**Sus scrofa IGFBP6 – Insulin-like growth factor-binding protein 6 [A0A4X1W5Z9]**

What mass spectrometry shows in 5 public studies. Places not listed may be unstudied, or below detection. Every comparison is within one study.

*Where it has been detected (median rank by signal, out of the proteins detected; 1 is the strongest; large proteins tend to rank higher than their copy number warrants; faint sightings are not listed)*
- cerebrospinal fluid — rank 130 of 740 (1 study)
- blood plasma — rank 480 of 1000 (1 study)
- granulosa cells — rank 2000 of 3100 (1 study)
- longissimus dorsi muscle — rank 2900 of 5100 (1 study)

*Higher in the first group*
- 360 days vs 60 days of age, in backfat of Ningxiang barrow pigs: 1.6x (n=3)